**Arl8b ADP-ribosylation factor-like protein 8B in Mesocricetus auratus**

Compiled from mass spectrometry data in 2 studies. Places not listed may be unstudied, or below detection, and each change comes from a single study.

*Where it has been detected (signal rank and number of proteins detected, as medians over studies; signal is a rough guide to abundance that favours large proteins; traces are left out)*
  inferior colliculus — no. 830 of 5000 (1 study)
  BHK-21 cells — no. 1300 of 7000 (1 study)

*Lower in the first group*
  hamster BHK-21 fibroblast cells | 4 °C cold exposure vs 37 °C | 1.4× (n=4)